Oryctolagus cuniculus SETD3, protein-histidine N-methyltransferase [G1T459]

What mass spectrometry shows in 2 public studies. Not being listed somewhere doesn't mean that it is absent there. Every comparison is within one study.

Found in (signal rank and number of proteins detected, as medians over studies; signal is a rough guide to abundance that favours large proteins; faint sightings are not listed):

- heart left ventricle  no. 1900 of 4300 (1 study)

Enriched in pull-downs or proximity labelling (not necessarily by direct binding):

- Oxa1 presequence-DHFR pull-down vs DHFR alone, in anti-DHFR immunoprecipitates from rabbit reticulocyte lysate containing in vitro synthesized DHFR: quantified only in Oxa1-DHFR (n=3)
- Su9 presequence-DHFR pull-down vs DHFR alone, in anti-DHFR immunoprecipitates from rabbit reticulocyte lysate containing in vitro synthesized DHFR: quantified only in Su9-DHFR (n=3)